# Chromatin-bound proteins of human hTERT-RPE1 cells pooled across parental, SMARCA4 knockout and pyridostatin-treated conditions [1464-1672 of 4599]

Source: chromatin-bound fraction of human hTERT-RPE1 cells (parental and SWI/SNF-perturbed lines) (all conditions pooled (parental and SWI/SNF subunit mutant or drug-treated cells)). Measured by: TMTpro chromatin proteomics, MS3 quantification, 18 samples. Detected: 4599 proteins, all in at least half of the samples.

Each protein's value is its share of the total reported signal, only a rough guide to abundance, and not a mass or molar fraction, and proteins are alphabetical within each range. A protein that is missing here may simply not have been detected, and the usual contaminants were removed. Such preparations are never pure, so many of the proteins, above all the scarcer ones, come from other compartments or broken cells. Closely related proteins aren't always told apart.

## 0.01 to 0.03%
• ABCF1; usual location: cytoplasm and nucleus
• ACOT9; usual location: mitochondrion
• AFDN; usual location: cell junction and adherens junction
• AGO2; usual location: cytoplasm and p-body
• ARF6; usual location: cytoplasm and cytosol
• ARHGAP10; usual location: cytoplasm and perinuclear region
• ARPC5; usual location: cytoplasm and cytoskeleton
• ATP11C; usual location: cell membrane and endoplasmic reticulum
• ATP6V0D1; usual location: membrane and lysosome
• BAG2
• BAX; usual location: mitochondrion and cytoplasm
• BCOR; usual location: nucleus
• C19orf47
• CACNA2D1; usual location: membrane and cell membrane
• CACYBP; usual location: nucleus and cytoplasm
• CANT1; usual location: endoplasmic reticulum and Golgi
• CAP1; usual location: cell membrane
• CAPN2; usual location: cytoplasm and cell membrane
• CAV1; usual location: Golgi and cell membrane
• CCDC137; usual location: chromosome
• CCDC50; usual location: cytoplasm
• CDK13; usual location: nucleus
• CDK2; usual location: cytoplasm and cytoskeleton
• CENPK; usual location: nucleus and chromosome
• CENPQ; usual location: nucleus and chromosome
• CEP170; usual location: cytoplasm and cytoskeleton
• CHD8; usual location: nucleus
• CLINT1; usual location: cytoplasm and perinuclear region
• CNN2
• CNOT1; usual location: cytoplasm and p-body
• COPS3; usual location: cytoplasm and nucleus
• CPNE7; usual location: cytoplasm and nucleus
• CS; usual location: mitochondrion
• CTNNBL1; usual location: nucleus and cytoplasm
• DAB2; usual location: cytoplasm and cytoplasmic vesicle
• DCTN1; usual location: cytoplasm and cytoskeleton
• DDX28; usual location: nucleus and mitochondrion
• DENR; usual location: cytoplasm
• DHX16; usual location: nucleus and nucleoplasm
• DHX35
• DHX40
• DMAP1; usual location: nucleus and cytoplasm
• DNAJB1; usual location: cytoplasm and nucleus
• DPF2; usual location: nucleus and cytoplasm
• DRG1; usual location: nucleus and cytoplasm
• ECHDC1; usual location: cytoplasm and cytosol
• EIF3I; usual location: cytoplasm
• EIF3M; usual location: cytoplasm
• EIF4A1; usual location: cytoplasm and perinuclear region
• ERCC6; usual location: nucleus and chromosome
• ERP29; usual location: endoplasmic reticulum and melanosome
• ERP44; usual location: endoplasmic reticulum
• ETFB; usual location: mitochondrion
• EXOC1; usual location: midbody and midbody ring
• EXOC5; usual location: cytoplasm and midbody
• FAM120B; usual location: nucleus
• FARP1; usual location: cell membrane and synapse
• FOSL1; usual location: nucleus
• GART
• GBF1; usual location: Golgi and endoplasmic reticulum
• GNA13; usual location: cell membrane and melanosome
• GSN; usual location: cytoplasm and cytoskeleton
• H2AX; usual location: nucleus and chromosome
• HCFC2; usual location: cytoplasm and nucleus
• HDGFL3; usual location: nucleus
• HSPH1; usual location: cytoplasm
• IER3IP1; usual location: endoplasmic reticulum
• IMP4; usual location: nucleus and nucleolus
• INTS5; usual location: nucleus and cytoplasm
• IPO7; usual location: cytoplasm and nucleus
• ISY1; usual location: nucleus
• ITGAV; usual location: cell membrane and cell junction
• ITPR2; usual location: endoplasmic reticulum and cytoplasmic vesicle
• KAT2A; usual location: nucleus and chromosome
• KDM1B; usual location: nucleus and chromosome
• KIAA1671
• KLC1; usual location: cell projection and growth cone
• KNL1; usual location: nucleus and chromosome
• KPNA1; usual location: cytoplasm and nucleus
• LDHB; usual location: cytoplasm and mitochondrion
• LPCAT2; usual location: endoplasmic reticulum and Golgi
• LRIF1; usual location: chromosome and nucleus
• LSM8; usual location: nucleus
• LUC7L
• MAGT1; usual location: cell membrane and endoplasmic reticulum
• MANF; usual location: secreted and endoplasmic reticulum
• MAP7D3; usual location: cytoplasm and cytoskeleton
• MAVS; usual location: mitochondrion and peroxisome
• MCAT; usual location: mitochondrion
• MCUB; usual location: mitochondrion
• MID1; usual location: cytoplasm and cytoskeleton
• MIS12; usual location: chromosome and centromere
• MMP14; usual location: cell membrane and melanosome
• MOGS; usual location: endoplasmic reticulum
• MPG; usual location: cytoplasm and mitochondrion
• MRPL12; usual location: mitochondrion
• MRPL19; usual location: mitochondrion
• MRPS35; usual location: mitochondrion
• MRPS5; usual location: mitochondrion
• MTCH2; usual location: mitochondrion
• MTF2; usual location: nucleus
• NAT14; usual location: membrane
• NDUFA5; usual location: mitochondrion
• NDUFB10; usual location: mitochondrion
• NDUFC2; usual location: mitochondrion
• NEMF; usual location: cytoplasm and cytosol
• NF2; usual location: cell projection and filopodium membrane
• NFAT5; usual location: nucleus and cytoplasm
• NHP2; usual location: nucleus and nucleolus
• NSRP1; usual location: nucleus
• OAT; usual location: mitochondrion
• OFD1; usual location: cytoplasm and cytoskeleton
• OSBPL3; usual location: endoplasmic reticulum and cytoplasm
• OXA1L; usual location: mitochondrion
• PDHA1; usual location: mitochondrion
• PDHX; usual location: mitochondrion
• PDIA6; usual location: endoplasmic reticulum and cell membrane
• PEX11B; usual location: peroxisome
• PGAM1
• PHF19; usual location: nucleus
• PHLDB1
• PI4K2A; usual location: Golgi and membrane raft
• PLCB3; usual location: cytoplasm and membrane
• PLOD3; usual location: rough endoplasmic reticulum and endoplasmic reticulum
• PLS3; usual location: cytoplasm
• PNPLA6; usual location: endoplasmic reticulum
• POLE; usual location: nucleus
• POLR1E; usual location: nucleus and nucleolus
• POLR2H; usual location: nucleus and nucleolus
• PPIL2; usual location: nucleus
• PPIL4; usual location: nucleus
• PPP1CB; usual location: cytoplasm and nucleus
• PPP2R1A; usual location: cytoplasm and nucleus
• PRKAG1
• PSMD12
• PTRH2; usual location: mitochondrion
• PWP1; usual location: nucleus and nucleolus
• QARS1; usual location: cytoplasm and cytosol
• RAB5C; usual location: cell membrane and early endosome membrane
• RAB5IF; usual location: endoplasmic reticulum and mitochondrion
• RBM26
• RBM42; usual location: nucleus and cytoplasm
• RFC4; usual location: nucleus
• RFTN1; usual location: cell membrane and cytoplasm
• RHOT1; usual location: mitochondrion
• RMND1; usual location: mitochondrion
• RPL27; usual location: cytoplasm and cytosol
• RPP38; usual location: nucleus and nucleolus
• RPS15A; usual location: cytoplasm and nucleus
• RPS16; usual location: cytoplasm and nucleus
• RPS24; usual location: cytoplasm and nucleus
• RPS5; usual location: cytoplasm and nucleus
• RPS7; usual location: cytoplasm and cytoskeleton
• RRAS2; usual location: cell membrane and Golgi
• RRP36; usual location: nucleus and nucleolus
• RRP9; usual location: nucleus and nucleolus
• SAP130; usual location: nucleus
• SCAI; usual location: membrane and nucleus
• SCML2; usual location: nucleus
• SDC4; usual location: membrane and secreted
• SDHA; usual location: mitochondrion
• SDHC; usual location: mitochondrion
• SEC16A; usual location: endoplasmic reticulum and Golgi
• SENP1; usual location: nucleus and cytoplasm
• SENP7; usual location: cytoplasm
• SF3B4; usual location: nucleus
• SLU7; usual location: nucleus and cytoplasm
• SLX9; usual location: nucleus and nucleolus
• SNRNP27; usual location: nucleus
• SNRPA1; usual location: nucleus
• SPCS3; usual location: endoplasmic reticulum
• SPOP; usual location: nucleus and cytoplasm
• SQSTM1; usual location: cytoplasmic vesicle and autophagosome
• SRP14; usual location: cytoplasm
• SRPK2; usual location: cytoplasm and nucleus
• SRPRB; usual location: endoplasmic reticulum
• SRSF4; usual location: nucleus
• SRSF7; usual location: nucleus and cytoplasm
• SSB; usual location: nucleus
• STAT3; usual location: cytoplasm and nucleus
• STING1; usual location: endoplasmic reticulum and cytoplasm
• STIP1; usual location: cytoplasm and nucleus
• STK38; usual location: nucleus and cytoplasm
• TAF6; usual location: nucleus
• TCEA1; usual location: nucleus
• TIMM50; usual location: mitochondrion and nucleus
• TM9SF1; usual location: lysosome and cytoplasmic vesicle
• TM9SF3; usual location: membrane
• TOMM40; usual location: mitochondrion
• TOR1AIP1; usual location: nucleus
• TPM1; usual location: cytoplasm and cytoskeleton
• TPT1; usual location: cytoplasm
• TRIR
• TUBB; usual location: cytoplasm and cytoskeleton
• TXNL4A; usual location: nucleus
• UBN1; usual location: nucleus and nucleoplasm
• UCHL5; usual location: cytoplasm and nucleus
• UGCG; usual location: Golgi
• USP10; usual location: cytoplasm and nucleus
• USP3; usual location: nucleus and cytoplasm
• VAPB; usual location: endoplasmic reticulum
• WDR82; usual location: nucleus and chromosome
• XRCC1; usual location: nucleus and chromosome
• YWHAE; usual location: nucleus and cytoplasm
• YY1; usual location: nucleus
• ZMYM3; usual location: nucleus
• ZNF106; usual location: nucleus and nucleolus
• ZNF384; usual location: nucleus
• ZNF512; usual location: nucleus